== Os05g0461300 – GTP-binding protein in Oryza sativa ==

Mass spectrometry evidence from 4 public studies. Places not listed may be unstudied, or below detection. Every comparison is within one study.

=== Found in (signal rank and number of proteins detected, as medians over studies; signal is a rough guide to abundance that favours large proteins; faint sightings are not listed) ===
cultured cells | rank 370 of 1900 (1 study)
leaf | rank 1200 of 7700 (2 studies, 900 to 1500)
seed | rank 1600 of 6000 (1 study)

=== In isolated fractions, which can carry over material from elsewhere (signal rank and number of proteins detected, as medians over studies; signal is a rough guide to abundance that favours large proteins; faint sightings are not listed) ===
etiolated seedling, plasma membrane | rank 400 of 1500 (1 study)